## TG 16:1_36:4

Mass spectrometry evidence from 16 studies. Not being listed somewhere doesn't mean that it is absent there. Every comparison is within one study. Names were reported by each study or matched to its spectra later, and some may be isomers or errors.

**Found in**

- blood plasma (Homo sapiens)	4 studies
- liver (Mus musculus)	2 studies
- blood serum (Homo sapiens)	1 study
- umbilical cord blood plasma (Homo sapiens)	1 study
- MCF-7 cells (Homo sapiens)	1 study
- T-47D cells (Homo sapiens)	1 study
- feces (Homo sapiens)	1 study
- A549 cells (Homo sapiens)	1 study
- liver tumor (Mus musculus)	1 study
- blood plasma (Mus musculus)	1 study
- white adipose tissue (Myotis lucifugus)	1 study
- liver (Rattus norvegicus)	1 study

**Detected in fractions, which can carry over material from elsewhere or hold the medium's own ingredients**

- SH-SY5Y cells, endolysosomes (Homo sapiens)	1 study

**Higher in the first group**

- long-chain triglyceride ketogenic diet vs control diet [plasma of mice bearing WM3000 human melanoma xenografts]: 2.2× (n=12)
- LCT-MCT ketogenic diet vs control diet [plasma of mice bearing WM3000 human melanoma xenografts]: 2.2× (n=12)
- TLR2 ligand (48 h) vs no ligand, both preloaded with acetylated LDL [bone marrow-derived macrophages from male C57BL/6J mice]: 2× (n=4)
- TLR3 ligand (48 h) vs no ligand, both preloaded with acetylated LDL [bone marrow-derived macrophages from male C57BL/6J mice]: 7× (n=4)
- TLR4 ligand (48 h) vs no ligand, both preloaded with acetylated LDL [bone marrow-derived macrophages from male C57BL/6J mice]: 32× (n=4)
- TLR7 ligand (48 h) vs no ligand, both preloaded with acetylated LDL [bone marrow-derived macrophages from male C57BL/6J mice]: 21× (n=4)
- TLR9 ligand (48 h) vs no ligand, both preloaded with acetylated LDL [bone marrow-derived macrophages from male C57BL/6J mice]: 3.3× (n=4)
- high fat diet vs control diet, both PBS injected [liver of adult male C57BL/6N mice]: 3× (n=4)
- giredestrant (1 nM, 7 days) vs DMSO [human MCF-7 breast cancer cells]: 2× (n=4)
- giredestrant plus palbociclib (7 days) vs DMSO [human MCF-7 breast cancer cells]: 4× (n=4)